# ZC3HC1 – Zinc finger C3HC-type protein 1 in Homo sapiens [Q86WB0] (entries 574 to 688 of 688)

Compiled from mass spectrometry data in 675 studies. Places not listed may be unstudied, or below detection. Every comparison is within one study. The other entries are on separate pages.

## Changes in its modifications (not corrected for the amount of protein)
  S335 phosphorylation (Q86WB0): CMAS knockout THP-1 macrophages stimulated with LPS | lipid-tethered Siglec-9 glycopolypeptide vs vehicle, both with LPS for 5 min | 2.6-fold higher (n=3)
  S338 phosphorylation (Q86WB0): human BL-2 Burkitt lymphoma cells | 30 min anti-IgM stimulation vs unstimulated, both with DMSO solvent | 1.3-fold higher (n=2)
  S338 phosphorylation (Q86WB0): human HCT116 cells | Salmonella infection (2 h) vs uninfected | 1.9-fold higher (n=3)
  S338 phosphorylation (Q86WB0): human OVCAR5 ovarian cancer cells | cisplatin for 24 h vs untreated, V5-CT45 cells | 2.8-fold higher (n=4)
  S338 phosphorylation (Q86WB0): human RPE-1 retinal pigment epithelial cells | DYRK1A(WT)-SFB overexpression vs parental | 2.4-fold lower (n=4)
  S338 phosphorylation (Q86WB0): human RPE-1 retinal pigment epithelial cells | kinase-dead DYRK1A(K188R)-SFB vs wild-type DYRK1A-SFB overexpression | 1.6-fold higher (n=4)
  S344 phosphorylation (Q86WB0): human BL-2 Burkitt lymphoma cells | 30 min anti-IgM stimulation vs unstimulated, both with DMSO solvent | 1.4-fold higher (n=2)
  S344 phosphorylation (Q86WB0): human cardiac myocytes (HCM) in culture | 10% serum (10 min) vs untreated | 1.6-fold higher (n=4)
  S344 phosphorylation (Q86WB0): human Jurkat T cells | activation for 15 min vs unstimulated | 2.2-fold higher (n=3)
  S344 phosphorylation (Q86WB0): human Jurkat T cells | activation for 6 h vs unstimulated | 2.8-fold higher (n=3)
  S344 phosphorylation (Q86WB0): human Jurkat T cells | activation for 18 h vs unstimulated | 1.9-fold higher (n=3)
  S344 phosphorylation (Q86WB0): human MCF-7 breast cancer cells | FGF4 (1 h) vs untreated | 2.6-fold higher (n=3)
  S344 phosphorylation (Q86WB0): human MIA PaCa-2 pancreatic cancer cells | MRTX1257 (24 h) vs DMSO | 1.4-fold lower (n=4)
  S344 phosphorylation (Q86WB0): human RPE1 epithelial cells | DYRK1B-SFB overexpression (doxycycline, 36 h) vs DYRK1B control line | 1.5-fold lower (n=2)
  S344 phosphorylation (Q86WB0): human skin-derived mast cells cultured from skin | SCF (8 min) vs untreated | 4.7-fold higher (n=3)
  S344 phosphorylation (Q86WB0): human skin-derived mast cells cultured from skin | SCF (30 min) vs untreated | 6.4-fold higher (n=3)
  S344 phosphorylation (Q86WB0): human skin-derived mast cells cultured from foreskin tissue | SCF (8 min) vs untreated | 4.7-fold higher (n=3)
  S344 phosphorylation (Q86WB0): human skin-derived mast cells cultured from foreskin tissue | SCF (30 min) vs untreated | 6.4-fold higher (n=3)
  S354 phosphorylation (Q86WB0): human 5637 bladder cancer cells | hypoxia and glucose deprivation vs normoxia and glucose-replete | 2.1-fold higher (n=3)
  S354 phosphorylation (Q86WB0): human A549 cells | HBSS starvation (1 h) vs fed DMEM | 4-fold higher (n=6)
  S354 phosphorylation (Q86WB0): human BT-474 cells | 10% serum (10 min) vs untreated | 6-fold higher (n=4)
  S354 phosphorylation (Q86WB0): human D425 medulloblastoma cells | Prostetin (250 nM, 1 h) vs DMSO, both stimulated with bFGF | 1.4-fold lower (n=3)
  S354 phosphorylation (Q86WB0): human DLD-1 cells | 10% serum (10 min) vs untreated | 2-fold higher (n=4)
  S354 phosphorylation (Q86WB0): human HaCaT cells | 10% serum (10 min) vs untreated | 6.4-fold higher (n=4)
  S354 phosphorylation (Q86WB0): human Jurkat T cells | activation for 15 min vs unstimulated | 2.1-fold higher (n=3)
  S354 phosphorylation (Q86WB0): human MCF-7 breast cancer cells | FGF4 (1 h) vs untreated | 11-fold higher (n=3)
  S354 phosphorylation (Q86WB0): human MCF7 breast cancer cells | EGF 5 nM (10 min) vs unstimulated in parental cells | 7.7-fold higher (n=3)
  S354 phosphorylation (Q86WB0): human MCF7 breast cancer cells | EGF 5 nM (10 min) vs unstimulated in LTED cells | 4.8-fold higher (n=3)
  S354 phosphorylation (Q86WB0): human MDA-MB-231 breast cancer cells | 500 nM HSND80 (4 h) vs DMSO | 5.3-fold lower (n=4)
  S354 phosphorylation (Q86WB0): human skin-derived mast cells cultured from skin | SCF (8 min) vs untreated | 3.7-fold higher (n=3)
  S354 phosphorylation (Q86WB0): human skin-derived mast cells cultured from skin | SCF (30 min) vs untreated | 2.9-fold higher (n=3)
  S354 phosphorylation (Q86WB0): human skin-derived mast cells cultured from foreskin tissue | SCF (8 min) vs untreated | 3.7-fold higher (n=3)
  S354 phosphorylation (Q86WB0): human skin-derived mast cells cultured from foreskin tissue | SCF (30 min) vs untreated | 2.9-fold higher (n=3)
  S354 phosphorylation (Q86WB0): human pluripotent stem cells differentiating into cerebral organoids | 4 days vs 0 min of differentiation | 1.6-fold higher (n=4)
  S354 phosphorylation (Q86WB0): human pluripotent stem cells differentiating into cerebral organoids | 8 days vs 0 min of differentiation | 1.4-fold higher (n=4)
  S354 phosphorylation (Q86WB0): human SU-DHL-4 cells | additional 10% serum (10 min) vs untreated | 1.6-fold higher (n=4)
  S357 and/or S358 phosphorylation (Q86WB0): human BL-2 Burkitt lymphoma cells | 30 min anti-IgM stimulation vs unstimulated, both with DMSO solvent | 1.5-fold higher (n=2)
  S359 phosphorylation (Q86WB0): human BL-2 Burkitt lymphoma cells | 30 min anti-IgM stimulation vs unstimulated, both with DMSO solvent | 2.1-fold higher (n=2)
  S359 phosphorylation (Q86WB0): human BT-474 cells | 10% serum (10 min) vs untreated | 2.8-fold lower (n=4)
  S359 phosphorylation (Q86WB0): human cardiac myocytes (HCM) in culture | 10% serum (10 min) vs untreated | 11-fold lower (n=4)
  S359 phosphorylation (Q86WB0): human DLD-1 cells | 10% serum (10 min) vs untreated | 1.9-fold lower (n=4)
  S359 phosphorylation (Q86WB0): human HaCaT cells | 10% serum (10 min) vs untreated | 3.9-fold lower (n=4)
  S359 phosphorylation (Q86WB0): human SW-480 colorectal adenocarcinoma cells | LB-100 (4 µM, 12 h) vs untreated | 2.5-fold lower (n=4)
  S370 phosphorylation (Q86WB0): human Jurkat T cells | activation for 15 min vs unstimulated | 3.1-fold higher (n=3)
  S370 phosphorylation (Q86WB0): human Jurkat T cells | activation for 6 h vs unstimulated | 2.1-fold higher (n=3)
  S370 phosphorylation (Q86WB0): human Jurkat T cells | activation for 18 h vs unstimulated | 2-fold higher (n=3)
  S370 phosphorylation (Q86WB0): human MDA-MB-231 breast cancer cells | 500 nM HSND80 (4 h) vs DMSO | 2-fold higher (n=4)
  S370 phosphorylation (Q86WB0): human retinal pigment epithelial cells | okadaic acid vs untreated | 1.4-fold lower (n=3)
  S370 phosphorylation (Q86WB0): human skin-derived mast cells cultured from skin | SCF (8 min) vs untreated | 5.8-fold higher (n=3)
  S370 phosphorylation (Q86WB0): human skin-derived mast cells cultured from skin | SCF (30 min) vs untreated | 6.5-fold higher (n=3)
  S370 phosphorylation (Q86WB0): human skin-derived mast cells cultured from foreskin tissue | SCF (8 min) vs untreated | 5.8-fold higher (n=3)
  S370 phosphorylation (Q86WB0): human skin-derived mast cells cultured from foreskin tissue | SCF (30 min) vs untreated | 6.5-fold higher (n=3)
  S370 phosphorylation (Q86WB0): human pluripotent stem cells differentiating into cerebral organoids | 8 days vs 0 min of differentiation | 1.3-fold lower (n=4)
  S370 phosphorylation (Q86WB0): human SW-480 colorectal adenocarcinoma cells | LB-100 (4 µM, 12 h) vs untreated | 1.9-fold lower (n=4)
  S394 phosphorylation (Q86WB0): human skin-derived mast cells cultured from skin | SCF (8 min) vs untreated | 2.4-fold higher (n=3)
  S394 phosphorylation (Q86WB0): human skin-derived mast cells cultured from skin | SCF (30 min) vs untreated | 2.7-fold higher (n=3)
  S394 phosphorylation (Q86WB0): human skin-derived mast cells cultured from foreskin tissue | SCF (8 min) vs untreated | 2.4-fold higher (n=3)
  S394 phosphorylation (Q86WB0): human skin-derived mast cells cultured from foreskin tissue | SCF (30 min) vs untreated | 2.7-fold higher (n=3)
  S395 phosphorylation (Q86WB0): human cardiac myocytes (HCM) in culture | 10% serum (10 min) vs untreated | 1.5-fold higher (n=4)
  S395 phosphorylation (Q86WB0): human HMEC-1 microvascular endothelial cells | cardiac progenitor cell EVs (30 min) vs PBS | 1.5-fold lower (n=3)
  S395 phosphorylation (Q86WB0): human MIA PaCa-2 pancreatic cancer cells | MRTX1257 (24 h) vs DMSO | 1.3-fold lower (n=4)
  S395 phosphorylation (Q86WB0): human RPE1 epithelial cells | DYRK1B-SFB overexpression (doxycycline, 36 h) vs DYRK1B control line | 1.4-fold lower (n=2)
  S395 phosphorylation (Q86WB0): human RPE-1 retinal pigment epithelial cells | DYRK1A(WT)-SFB overexpression vs parental | 1.9-fold lower (n=4)
  S395 phosphorylation (Q86WB0): human RPE-1 retinal pigment epithelial cells | kinase-dead DYRK1A(K188R)-SFB vs wild-type DYRK1A-SFB overexpression | 1.8-fold higher (n=4)
  S395 phosphorylation (Q86WB0): human skin-derived mast cells cultured from skin | SCF (8 min) vs untreated | 2.1-fold higher (n=3)
  S407 phosphorylation (Q86WB0): human cardiac myocytes (HCM) in culture | 10% serum (10 min) vs untreated | 3.9-fold lower (n=4)
  S407 phosphorylation (Q86WB0): human HaCaT cells | 10% serum (10 min) vs untreated | 3.6-fold higher (n=4)
  S407 phosphorylation (Q86WB0): human Jurkat T cells | activation for 6 h vs unstimulated | 1.7-fold higher (n=3)
  S407 phosphorylation (Q86WB0): human Jurkat T cells | activation for 18 h vs unstimulated | 1.9-fold lower (n=3)
  S407 phosphorylation (Q86WB0): human PANC-1 pancreatic carcinoma cells | vvDD-IL2 vaccinia virus infection vs mock | 1.4-fold higher (n=4)
  S407 phosphorylation (Q86WB0): human RMS559 rhabdomyosarcoma cells (FGFR4 V550L) | LY2874455 (100 nM) vs FGF1 (100 ng/ml) | 5.5-fold lower (n=3)
  S407 phosphorylation (Q86WB0): human skin-derived mast cells cultured from skin | SCF (8 min) vs untreated | quantified only in SCF 8 min (n=3)
  S407 phosphorylation (Q86WB0): human skin-derived mast cells cultured from skin | SCF (30 min) vs untreated | quantified only in SCF 30 min (n=3)
  S407 phosphorylation (Q86WB0): human skin-derived mast cells cultured from foreskin tissue | SCF (8 min) vs untreated | quantified only in SCF 8 min (n=3)
  S407 phosphorylation (Q86WB0): human skin-derived mast cells cultured from foreskin tissue | SCF (30 min) vs untreated | quantified only in SCF 30 min (n=3)
  S407 phosphorylation (Q86WB0): human pluripotent stem cells differentiating into cerebral organoids | 4 days vs 0 min of differentiation | 2.5-fold lower (n=4)
  S407 phosphorylation (Q86WB0): human pluripotent stem cells differentiating into cerebral organoids | 8 days vs 0 min of differentiation | 1.8-fold lower (n=4)
  S408 phosphorylation (Q86WB0): human PANC-1 pancreatic carcinoma cells | vvDD-IL2 vaccinia virus infection vs mock | 1.3-fold higher (n=4)
  S409 phosphorylation (Q86WB0): human PANC-1 pancreatic carcinoma cells | vvDD-IL2 vaccinia virus infection vs mock | 1.4-fold higher (n=4)
  S409 phosphorylation (Q86WB0): human RPE1 epithelial cells | DYRK1B-SFB overexpression (doxycycline, 36 h) vs DYRK1B control line | 1.3-fold higher (n=2)
  S410 phosphorylation (Q86WB0): human BL-2 Burkitt lymphoma cells | 30 min anti-IgM stimulation vs unstimulated, both with DMSO solvent | 1.3-fold higher (n=2)
  S410 phosphorylation (Q86WB0): human NCI-H358 lung cancer cells | MRTX1257 (24 h) vs DMSO | 2.1-fold higher (n=4)
  S410 phosphorylation (Q86WB0): human foreskin fibroblast HFF-1 cells | monkeypox virus infection (24 h) vs mock | 1.9-fold higher (n=5)
  S410 phosphorylation (Q86WB0): human Jurkat T cells | activation for 15 min vs unstimulated | 2.3-fold higher (n=3)
  S410 phosphorylation (Q86WB0): human OVCAR5 ovarian cancer cells | cisplatin for 24 h vs untreated, V5 control cells | 2.3-fold higher (n=4)
  S410 phosphorylation (Q86WB0): human OVCAR5 ovarian cancer cells | cisplatin for 24 h vs untreated, V5-CT45 cells | 6.8-fold higher (n=4)
  S410 phosphorylation (Q86WB0): human RPE-1 retinal pigment epithelial cells | DYRK1A(WT)-SFB overexpression vs parental | 1.5-fold higher (n=4)
  S410 phosphorylation (Q86WB0): human RPE-1 retinal pigment epithelial cells | kinase-dead DYRK1A(K188R)-SFB vs wild-type DYRK1A-SFB overexpression | 1.9-fold lower (n=4)
  S410 phosphorylation (Q86WB0): human pluripotent stem cells differentiating into cerebral organoids | 8 days vs 0 min of differentiation | 1.8-fold lower (n=4)
  S410 phosphorylation (Q86WB0): human SW837 colorectal cancer cells | MRTX1257 (24 h) vs DMSO | 1.5-fold lower (n=4)
  S410 phosphorylation (Q86WB0): human SW837 colorectal cancer cells | MRTX1257 (72 h) vs DMSO | 2.1-fold higher (n=4)
  S411 phosphorylation (Q86WB0): human OVCAR5 ovarian cancer cells | cisplatin for 24 h vs untreated, V5 control cells | 4.5-fold higher (n=4)
  S411 phosphorylation (Q86WB0): human OVCAR5 ovarian cancer cells | cisplatin for 24 h vs untreated, V5-CT45 cells | 3.2-fold higher (n=4)
  S483 phosphorylation (Q86WB0): human HaCaT cells | 10% serum (10 min) vs untreated | 11-fold lower (n=4)
  S498 phosphorylation (Q86WB0): human retinal pigment epithelial cells | okadaic acid vs untreated | 1.9-fold higher (n=3)
  S58 phosphorylation (Q86WB0): human OVCAR5 ovarian cancer cells | cisplatin for 24 h vs untreated, V5 control cells | 3.7-fold higher (n=4)
  S58 phosphorylation (Q86WB0): human OVCAR5 ovarian cancer cells | cisplatin for 24 h vs untreated, V5-CT45 cells | 3.8-fold higher (n=4)
  S62 phosphorylation (Q86WB0): human 5637 bladder cancer cells | hypoxia and glucose deprivation vs normoxia and glucose-replete | 1.8-fold higher (n=3)
  S62 phosphorylation (Q86WB0): human OVCAR5 ovarian cancer cells | cisplatin for 24 h vs untreated, V5 control cells | 2.7-fold higher (n=4)
  S62 phosphorylation (Q86WB0): human OVCAR5 ovarian cancer cells | cisplatin for 24 h vs untreated, V5-CT45 cells | 2.6-fold higher (n=4)
  S87 phosphorylation (Q86WB0): human ML-1 cells | 10% serum (10 min) vs untreated | 9.1-fold higher (n=4)
  T28 phosphorylation (Q86WB0): human BL-2 Burkitt lymphoma cells | 30 min anti-IgM stimulation vs unstimulated, both with DMSO solvent | 2-fold lower (n=2)
  T28 phosphorylation (Q86WB0): human NCI-H358 lung cancer cells | MRTX1257 (24 h) vs DMSO | 3.2-fold lower (n=4)
  T28 phosphorylation (Q86WB0): human OVCAR5 ovarian cancer cells | cisplatin for 24 h vs untreated, V5-CT45 cells | quantified only in CT45 cisplatin 24h (n=4)
  T28 phosphorylation (Q86WB0): human PANC-1 pancreatic carcinoma cells | vvDD-IL2 vaccinia virus infection vs mock | 1.8-fold lower (n=4)
  T28 phosphorylation (Q86WB0): human pluripotent stem cells differentiating into cerebral organoids | 4 days vs 0 min of differentiation | 1.6-fold lower (n=4)
  T28 phosphorylation (Q86WB0): human pluripotent stem cells differentiating into cerebral organoids | 8 days vs 0 min of differentiation | 1.8-fold lower (n=4)
  T28 phosphorylation (Q86WB0): human SW-480 colorectal adenocarcinoma cells | LB-100 (4 µM, 12 h) vs untreated | 1.8-fold higher (n=4)
  T28 phosphorylation (Q86WB0): human SW837 colorectal cancer cells | MRTX1257 (24 h) vs DMSO | 1.4-fold lower (n=4)
  T333 phosphorylation (Q86WB0): human HCT116 cells | Salmonella infection (30 min) vs uninfected | 1.6-fold higher (n=3)
  T333 phosphorylation (Q86WB0): human HCT116 cells | Salmonella infection (2 h) vs uninfected | 2-fold higher (n=3)
  T352 phosphorylation (Q86WB0): human A549 cells | HBSS starvation (1 h) vs fed DMEM | 4.9-fold higher (n=6)
  T352 phosphorylation (Q86WB0): human Jurkat T cells | activation for 6 h vs unstimulated | 5.4-fold higher (n=3)
  T352 phosphorylation (Q86WB0): human PANC-1 pancreatic carcinoma cells | vvDD-IL2 vaccinia virus infection vs mock | 1.6-fold higher (n=4)
  T387 phosphorylation (Q86WB0): human PANC-1 pancreatic carcinoma cells | vvDD-IL2 vaccinia virus infection vs mock | 1.6-fold lower (n=4)